## Cryptococcus neoformans Peptidyl-prolyl cis-trans isomerase (CNAG_03627)

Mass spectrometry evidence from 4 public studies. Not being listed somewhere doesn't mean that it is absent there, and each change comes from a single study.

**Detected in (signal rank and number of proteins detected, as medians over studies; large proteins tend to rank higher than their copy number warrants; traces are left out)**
  cultured cells; no. 410 of 2700 (3 studies, 250 to 540)

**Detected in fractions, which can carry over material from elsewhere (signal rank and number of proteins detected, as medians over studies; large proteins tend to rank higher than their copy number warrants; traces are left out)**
  cultured cells, cytoplasm; no. 68 of 820 (1 study)

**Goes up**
  Cryptococcus neoformans KN99 cells; DMEM at 37°C and 5% CO2 vs YPD at 30°C, wild type: 3.8-fold (n=4)